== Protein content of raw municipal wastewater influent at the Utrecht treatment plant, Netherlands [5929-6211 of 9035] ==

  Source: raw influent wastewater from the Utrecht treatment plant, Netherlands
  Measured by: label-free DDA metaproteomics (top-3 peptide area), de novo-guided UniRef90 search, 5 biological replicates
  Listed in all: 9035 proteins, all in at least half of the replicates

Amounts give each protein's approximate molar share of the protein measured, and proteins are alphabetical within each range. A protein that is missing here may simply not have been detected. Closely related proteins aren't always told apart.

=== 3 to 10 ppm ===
  A0A089L7L9 – Flagellin
  A0A0K9G9Y3 – Flagellin
  A0A0S9M222 – Chaperonin GroEL
  A0A133SC19 – SLH domain-containing protein
  A0A1B3M236 – Nitrate reductase alpha subunit
  A0A1C5LDN3 – L-fucose mutarotase
  A0A1G5V3Y6 – Formate--tetrahydrofolate ligase
  A0A1G6DSW1 – ABC-type glycerol-3-phosphate transport system substrate-binding protein
  A0A1G8BI65 – Flagellin
  A0A1H3Z020 – Flagellin
  A0A1L8P4E2 – Small ribosomal subunit protein uS10
  A0A1V2M7F5 – Reverse rubrerythrin-1
  A0A2E9WNR2 – Elongation factor Tu
  A0A2G2HGU4 – CoA ester lyase
  A0A2N6FYN5 – Large ribosomal subunit protein uL2
  A0A351M2P3 – Ferritin
  A0A357JL28 – ATP synthase subunit beta
  A0A3B7M7Q4 – enoyl-CoA hydratase
  A0A3B8P1M2 – ATP synthase subunit beta
  A0A3C0WB31 – BMP family ABC transporter substrate-binding protein
  A0A3D1HKE0 – threonine--tRNA ligase
  A0A3Q7FEY7 – Uncharacterized protein from Solanum lycopersicum
  A0A3R6VDY5 – BMC domain-containing protein
  A0A413HYU9 – Pyruvate:ferredoxin oxidoreductase
  A0A416G7D8 – NADP-dependent malic enzyme
  A0A416VUK9 – PDZ domain-containing protein
  A0A485GIN8
  A0A4P5U6E6 – Chaperone protein DnaK
  A0A4Q0ZBX2 – Nucleoside diphosphate kinase
  A0A507WJJ1 – Aconitate hydratase B
  A0A542AGU0 – Flagellin
  A0A5C2FXP5 – IGL c17_light_IGKV2D-28_IGKJ4 from Homo sapiens
  A0A7C3RDI0 – Small ribosomal subunit protein uS13
  A0A7H8SCC0 – YadA-like family protein
  A0A7L8V3X8 – Ribonucleoside-diphosphate reductase
  A0A7M1T8L5 – L-arabinose isomerase
  A0A7S5EV42 – IGH c1800_heavy_IGHV3-23_IGHD3-10_IGHJ4 from Homo sapiens
  A0A7S7STE7 – Acetyl-coenzyme A synthetase
  A0A7X8L2T9 – Acyl-CoA dehydrogenase
  A0A7Y0DJB9 – OmpA family protein
  A0A7Y4QZU4 – TonB-dependent receptor plug domain-containing protein
  A0A7Y5PLS3 – Methionine--tRNA ligase
  A0A837JHA3 – Ubiquinol cytochrome C oxidoreductase
  A0A890VTG7 – Heavy chain variable region from Homo sapiens
  A0A924KPI5 – S1 RNA-binding domain-containing protein
  A0A927V2G8 – Flagellin
  A0A928Q5P9 – Flagellin
  A0A929W557 – Glyceraldehyde-3-phosphate dehydrogenase
  A0A929YCI2 – Small ribosomal subunit protein uS3
  A0A939XIQ4 – 30S ribosomal protein S1
  A0A940C557 – Small ribosomal subunit protein uS3
  A0A971LFY6 – ABC transporter substrate-binding protein
  A0A9D5QWD7 – 30S ribosomal protein S1
  A0A9E0GSJ5 – Ferritin
  A0A9E0QAK5 – Xylose isomerase
  A0A9E1GSH3 – Glyceraldehyde-3-phosphate dehydrogenase
  A0AA43I199 – Pyrophosphate--fructose 6-phosphate 1-phosphotransferase
  A0AA51DK33 – Acetyl-CoA acetyltransferase
  A0AAD2X818 – Fructose-1 6-bisphosphate aldolase class II
  A2ML1 – A2ML1 isoform 1 from Pongo abelii
  A2ML1 – Alpha-2-macroglobulin-like protein 1 from Homo sapiens
  ACIAD3245 – Putative ATP-dependent RNA helicase from Acinetobacter baylyi
  ackA – Acetate kinase from Bifidobacterium tsurumiense
  ackA – Acetate kinase from Arcobacter ellisii
  AELL_0239 – DUF3373 domain-containing protein from Arcobacter ellisii
  AF76_01910 – Ubiquinol cytochrome C oxidoreductase from Aliarcobacter butzleri
  AF77_03660 – Ubiquinol cytochrome C oxidoreductase from Aliarcobacter butzleri
  AK1 – Adenylate kinase isoenzyme 1 from Gallus gallus
  AMY2A – Alpha-amylase from Pan paniscus
  AO370_1704 – Dihydrolipoyl dehydrogenase from Moraxella catarrhalis
  arcA_3 – Arginine deiminase from Collinsella aerofaciens
  argG – Argininosuccinate synthase from Ralstonia nicotianae
  argG – Argininosuccinate synthase from Delftia acidovorans
  Asalp_31610 – Outer membrane porin from Aeromonas salmonicida
  atpA – ATP synthase subunit alpha from Alkanindiges hydrocarboniclasticus
  atpA – V-type ATP synthase alpha chain from Natronobacillus azotifigens
  atpA – V-type ATP synthase alpha chain from Amphibacillus marinus
  atpD – ATP synthase subunit beta from Aureibaculum algae
  atpE – ATP synthase subunit c from Cloacibacterium normanense
  atpF – ATP synthase subunit b from Arcobacter cloacae
  AVW16_01735 – Superoxide dismutase from Crenobacter luteus
  B0174_09025 – Isocitrate dehydrogenase from Arcobacter caeni
  B0G62_103288 – Isocitrate lyase from Paraburkholderia eburnea
  bamA – Outer membrane protein assembly factor BamA from Aliarcobacter cryaerophilus
  BG61_21760 – Spermidine/putrescine ABC transporter ATPase from Caballeronia glathei
  BHF72_0386 – Dipeptidyl-peptidase from Cloacibacterium normanense
  BHF72_1017 – Beta-Ig-H3/Fasciclin domain protein from Cloacibacterium normanense
  BHF72_1678 – DUF3575 domain-containing protein from Cloacibacterium normanense
  BHF72_2222 – RNA recognition motif family protein from Cloacibacterium normanense
  BHV80_20325 – Cell surface protein from Phocaeicola vulgatus
  BN509_01066 – NIF system FeS cluster assembly NifU N-terminal domain-containing protein from Phocaeicola coprocola
  C3729_04970 – Tetratricopeptide repeat family protein from Cloacibacterium normanense
  C6570_02140 – Catalase from Ottowia oryzae
  C6570_02360 – Aldehyde dehydrogenase from Ottowia oryzae
  C6P64_17380 – Electron transfer flavoprotein subunit beta from Malikia granosa
  C802_03570 – Aminopeptidase from Phocaeicola sartorii
  carB – Carbamoyl phosphate synthase large chain from Cloacibacterium normanense
  CG710_012505 – Glutamate dehydrogenase from Lachnotalea glycerini
  clpB – Chaperone protein ClpB from Megasphaera vaginalis
  CLV82_0243 – TonB-linked SusC/RagA family outer membrane protein from Zeaxanthinibacter enoshimensis
  CLV94_1778 – RNA recognition motif-containing protein from Flavobacterium endophyticum
  CP963_01965 – UvrABC system protein A from Arcobacter cloacae
  CUC44_00780 – Porin OmpA from Aeromonas lusitana
  cysK1 – Cysteine synthase from Aliarcobacter thereius
  DFP82_101341 – Alkylation response protein AidB-like acyl-CoA dehydrogenase from Psychrobacter fozii
  DFR45_101546 – 3-oxoacyl-[acyl-carrier-protein] reductase /acetoacetyl-CoA reductase from Extensimonas vulgaris
  EAT49_17260 – Pyruvate phosphate dikinase from Histidinibacterium lentulum
  EDD59_12143 – Pyruvate phosphate dikinase from Muricomes intestini
  efp – Elongation factor P from Comamonas terrigena
  ERS852420_01935 – Maltose ABC transporter periplasmic protein from Roseburia faecis
  ERS852461_04091 – Tetratricopeptide repeat from Bacteroides faecis
  ERS852478_02857 – Extracellular solute-binding protein from Blautia wexlerae
  F7V990 – Phosphoenolpyruvate carboxykinase (ATP)
  F994_00678 – DUF6160 domain-containing protein from Acinetobacter bohemicus
  fadL – Long-chain fatty acid transport protein from Xenorhabdus bovienii
  fklB_2 – Peptidyl-prolyl cis-trans isomerase from Bacteroides stercoris
  FMOSSE_LOCUS1343 – Dihydrolipoyl dehydrogenase from Funneliformis mosseae
  fusA – Elongation factor G from Lachnoclostridium phytofermentans
  fusA – Elongation factor G from Priestia koreensis
  FYJ39_10650 – Carbohydrate ABC transporter substrate-binding protein from Clostridium porci
  G114_18842 – Alkaline phosphatase from Aeromonas diversa
  G2HTB4 – Nitrate reductase
  gdhA – Glutamate dehydrogenase from Neobacillus rhizophilus
  gdhA – Glutamate dehydrogenase from Fusicatenibacter saccharivorans
  glnA – Glutamine synthetase from Faucicola osloensis
  GLOIN_2v1533314 – Hsp7-like protein from Rhizophagus irregularis
  GLP18_01030 – Extracellular solute-binding protein from Streptococcus suis
  gltB – Glutamate synthase large subunit from Arcobacter acticola
  groL – Chaperonin GroEL from Pandoraea pnomenusa
  GUJ93_ZPchr0006g44310 – E1 domain-containing protein from Zizania palustris
  GWI30_13365 – Oligopeptide ABC transporter substrate-binding protein OppA from Aeromonas media
  hcp – Hydroxylamine reductase from Oliverpabstia intestinalis
  hcp – Hydroxylamine reductase from Malaciobacter halophilus
  hfq – RNA-binding protein Hfq from Robbsia andropogonis
  HMPREF1202_00441 – Carbohydrate ABC transporter substrate-binding protein from [Ruminococcus] lactaris
  HMPREF9447_05281 – SusC/RagA family TonB-linked outer membrane protein from Bacteroides oleiciplenus
  HRNR – EF-hand domain-containing protein from Gorilla gorilla
  HSPA5 – Endoplasmic reticulum chaperone BiP from Homo sapiens
  hupB – DNA-binding protein from Flavobacterium flevense
  HYN56_19695 – SusC/RagA family protein from Flavobacterium crocinum
  IAB44_13535 – L-fucose/L-arabinose isomerase family protein from Candidatus Limivivens intestinipullorum
  IAT3 – Alpha-amylase/trypsin inhibitor CMd from Hordeum vulgare
  icd2 – Isocitrate dehydrogenase from Pseudoduganella plicata
  ilvC – Ketol-acid reductoisomerase (NADP(+)) from Roseburia hominis
  J1M35_04850 – Porin from Ottowia testudinis
  JEQ12_003268 – Fructose-bisphosphate aldolase from Ovis aries
  JKK62_15640 – ABC transporter substrate-binding protein from Ruminococcus difficilis
  K0HXJ8 – Porin
  KIW84_050650 – Cupin type-1 domain-containing protein from Pisum sativum
  lamB – Maltoporin from Vibrio viridaestus
  LOC107768497 – Elongation factor 1-alpha-like from Nicotiana tabacum
  LOC116236214 – Uncharacterized protein from Phasianus colchicus
  lpdA – Dihydrolipoyl dehydrogenase from Aliarcobacter butzleri
  LX59_02429 – Catalase from Azomonas agilis
  mdh – Malate dehydrogenase from Flavobacterium frigidimaris
  mdh – Malate dehydrogenase from Apibacter muscae
  metG – Methionine--tRNA ligase from Zeimonas arvi
  metH_2 – 5-methyltetrahydrofolate:corrinoid/iron-sulfur protein co-methyltransferase from Blautia obeum
  moLOX – Lipoxygenase from Momordica charantia
  mop – Aldehyde dehydrogenase (FAD-independent) from Blautia obeum
  msrA – Peptide methionine sulfoxide reductase MsrA from Hylemonella gracilis
  N9P1P8 – Porin domain-containing protein
  ndk – Nucleoside diphosphate kinase from Arcobacter nitrofigilis
  ntpA – V-type ATP synthase alpha chain from Halolactibacillus alkaliphilus
  ntpB – V-type ATP synthase beta chain from Halolactibacillus alkaliphilus
  nusG – Transcription termination/antitermination protein NusG from Zoogloea ramigera
  OsI_13390 – Dihydrolipoyl dehydrogenase from Oryza sativa
  p54 – p54 protein from Pisum sativum
  P58514 – Serine protease inhibitor 1 from Solanum tuberosum
  petB – Ubiquinol cytochrome c oxidoreductase PetABC cytochrome b subunit from Malaciobacter pacificus
  pflB – Formate acetyltransferase from Cloacibacterium normanense
  ppaB – Inorganic pyrophosphatase manganese-dependent from Aliarcobacter trophiarum
  ppsA – Phosphoenolpyruvate synthase from Pandoraea pnomenusa
  purC – Phosphoribosylaminoimidazole-succinocarboxamide synthase from Acinetobacter baylyi
  PY32053_04403 – YfdX family protein from Paracoccus yeei
  R5DA85 – Fructose-1 6-bisphosphate aldolase class II
  R5MEC8 – Xylose isomerase
  R7JTP8 – Extracellular solute-binding protein
  rbr3B – NADH peroxidase from [Eubacterium] siraeum
  rbr3B – Reverse rubrerythrin-2 from Clostridium colicanis
  RhiirA4_537170 – Hsp7-like protein from Rhizophagus irregularis
  rplA – Large ribosomal subunit protein uL1 from Tolumonas auensis
  rplA – Large ribosomal subunit protein uL1 from Xylanibacter ruminicola
  rplB – Large ribosomal subunit protein uL2 from Hydrogenophaga crassostreae
  rplB – Large ribosomal subunit protein uL2 from Aeromonas media
  rplB – Large ribosomal subunit protein uL2 from Psychrobacter cryohalolentis
  rplB – Large ribosomal subunit protein uL2 from Thermoclostridium stercorarium
  rplJ – Large ribosomal subunit protein uL10 from Streptococcus suis
  rplL – Large ribosomal subunit protein bL12 from Frisingicoccus caecimuris
  rplP – Large ribosomal subunit protein uL16 from Lucifera butyrica
  rplV – Large ribosomal subunit protein uL22 from Carnobacterium maltaromaticum
  rpoA – DNA-directed RNA polymerase subunit alpha from Flavobacterium psychrophilum
  rpoC – DNA-directed RNA polymerase subunit beta' from Alkanindiges hydrocarboniclasticus
  rpoC – DNA-directed RNA polymerase subunit beta' from Candidatus Symbiobacter mobilis CR
  rpsD – Small ribosomal subunit protein uS4 from Candidatus Streptococcus faecavium
  rpsD – Small ribosomal subunit protein uS4 from Arcobacter sp. AZ-2023
  rpsD – Small ribosomal subunit protein uS4 from Streptococcus sanguinis
  rpsG – 30S ribosomal protein S7 from Arcobacter suis
  rpsH – Small ribosomal subunit protein uS8 from Bergeyella zoohelcum
  rpsO – Small ribosomal subunit protein uS15 from Psychrobacter urativorans
  RUMCAL_02852 – Glutamate dehydrogenase from Ruminococcus callidus
  SAMN05216375_11325 – Short-chain dehydrogenase/reductase sdr from Trichococcus ilyis
  SAMN05216375_11841 – Adenylosuccinate lyase from Trichococcus ilyis
  SAMN05421842_1442 – GTPase G3E family from Clostridium uliginosum
  SAMN05444396_10795 – TonB-linked outer membrane protein SusC/RagA family from Flavobacterium segetis
  SPRR2D – Small proline-rich protein 2D from Homo sapiens
  SSGZ1_1954 – Ribosomal protein S4 from Streptococcus suis
  Tchl_2534 – Beta-ketothiolase BktB from Thauera chlorobenzoica
  tig – Trigger factor from Comamonas aquatica
  Tola_1278 – Cold-shock DNA-binding domain protein from Tolumonas auensis
  tpiA – Triosephosphate isomerase from Phocaeicola coprocola
  tsf – Elongation factor Ts from Trichococcus ilyis
  UniRef100_UPI0002295D02 – major outer membrane protein
  UniRef100_UPI00046618E3 – 50S ribosomal protein L4
  UniRef100_UPI00051BE084 – F0F1 ATP synthase subunit beta
  UniRef100_UPI0006C44BEF – hypothetical protein
  UniRef100_UPI001116C22C – ABC transporter substrate-binding protein
  UniRef100_UPI001119820D – ABC transporter substrate-binding protein
  UniRef100_UPI001573EE2B – maltoporin
  UniRef100_UPI001584AAC8 – cell surface protein
  UniRef100_UPI0016520C64 – flagellin
  UniRef100_UPI00189856DE – cell surface protein
  UniRef100_UPI001BCE5336 – ABC transporter substrate-binding protein
  UniRef100_UPI001C5F6AEC – pullulanase
  UniRef100_UPI001E40669D – cell surface protein
  UniRef100_UPI001F277623 – cell surface protein
  UniRef100_UPI0021B3EF57 – major outer membrane protein
  UniRef100_UPI0021B4034B – major outer membrane protein
  UniRef100_UPI0021B4CA8D – flagellin
  UniRef100_UPI0021B6BD9F – 30S ribosomal protein S4
  UniRef100_UPI0022E28662 – ABC transporter substrate-binding protein
  UniRef100_UPI0024DE2DA4 – major outer membrane protein
  UniRef100_UPI002739A8E4 – major outer membrane protein
  UniRef100_UPI0029C82B8D – ferritin
  UniRef100_UPI0029D91770 – ABC transporter substrate-binding protein
  UniRef100_UPI002A750558 – nitrate reductase catalytic subunit NapA
  UniRef90_UPI00041C63B2 – RagB/SusD family nutrient uptake outer membrane protein
  UniRef90_UPI00046AE9F1 – aspartate--tRNA ligase
  UniRef90_UPI00057D11B6 – translation elongation factor Ts
  UniRef90_UPI0006DCD8D1 – hypothetical protein
  UniRef90_UPI000ABA20DE – TonB-dependent receptor
  UniRef90_UPI000D10DB2E – triose-phosphate isomerase
  UniRef90_UPI0011063EC8 – flagellin
  UniRef90_UPI00111ED023 – AMP-binding protein
  UniRef90_UPI0013A5996F – calcium-binding protein
  UniRef90_UPI0013D8B8CB – phosphoenolpyruvate carboxykinase (ATP)
  UniRef90_UPI001486B09D – YadA C-terminal domain-containing protein
  UniRef90_UPI001865393C – hypothetical protein
  UniRef90_UPI00191A914E – YadA-like family protein
  UniRef90_UPI00195ECEE6 – V-type ATP synthase subunit A
  UniRef90_UPI001C0F9CF8 – NADH-dependent
  UniRef90_UPI001C0FE867 – flagellin
  UniRef90_UPI001CF945CF – cell surface protein
  UniRef90_UPI001EDC417F – translation elongation factor Ts
  UniRef90_UPI001FE24368 – Disks large homolog 1 Annexin A2
  UniRef90_UPI0021B4034B – major outer membrane protein
  UniRef90_UPI0021B4CA8D – flagellin
  UniRef90_UPI0022BF36C3 – peptide-methionine (S)-S-oxide reductase MsrA
  UniRef90_UPI0022E1A3E8 – NADP-specific glutamate dehydrogenase
  UniRef90_UPI002493A990 – outer membrane protein Omp38
  UniRef90_UPI0024C51516 – hypothetical protein
  UniRef90_UPI002557EDED – molecular chaperone DnaK
  UniRef90_UPI002597678C – anaerobic carbon-monoxide dehydrogenase catalytic subunit
  UniRef90_UPI0025CC994C – hypothetical protein
  UniRef90_UPI0025E019D7 – 3-phosphoserine/phosphohydroxythreonine transaminase
  UniRef90_UPI002721F204 – recombinase RecA
  UniRef90_UPI00272AFEE3 – acyl-CoA dehydrogenase C-terminal domain-containing protein
  UniRef90_UPI00272F2AF5 – DNA-directed RNA polymerase subunit beta
  UniRef90_UPI00273731DE – ketol-acid reductoisomerase
  UniRef90_UPI00273BEEDD – acetyl-CoA C-acetyltransferase
  UniRef90_UPI00273C0A89 – hypothetical protein
  UniRef90_UPI0028AC8963 – fumarate hydratase
  UniRef90_UPI0028EEF5D5 – NADP-dependent malic enzyme
  UniRef90_UPI00298E462C – UDP-glucose 4-epimerase GalE
  UniRef90_UPI002A8C0173 – translation elongation factor Ts
  UniRef90_UPI002AAC3A39 – flagellin
  UniRef90_UPI002D33A947 – elongation factor G
  UniRef90_UPI002E05142C – OmpA family protein
  uvrA – UvrABC system protein A from Aliarcobacter thereius
  X0QJF5 – Small ribosomal subunit protein uS15
  X8HFU6 – Elongation factor Tu
  xfp – Fructose 6 phosphoketolase enzyme protein from Bifidobacterium bifidum
  xylA_2 – Xylose isomerase from Paraprevotella clara